**DNA repair protein RadA (radA) in Pseudomonas aeruginosa**

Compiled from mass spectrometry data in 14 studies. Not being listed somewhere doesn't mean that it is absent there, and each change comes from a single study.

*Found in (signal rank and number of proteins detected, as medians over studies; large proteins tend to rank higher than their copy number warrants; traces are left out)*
- pellicle biofilm  rank 710 of 1800 (1 study)
- cultured cells (Pseudomonas aeruginosa with Pseudomonas phage phiKZ)  rank 1200 of 3000 (2 studies, 1200 to 1300)
- cultured cells  rank 1200 of 2800 (11 studies, middle half 1200 to 1400)
- intracellular in epithelial cells (Pseudomonas aeruginosa with Homo sapiens)  rank 2700 of 4200 (1 study)

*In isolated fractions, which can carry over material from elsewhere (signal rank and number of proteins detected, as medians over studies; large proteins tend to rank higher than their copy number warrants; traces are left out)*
- cultured cells, extracellular vesicles  rank 510 of 1800 (1 study)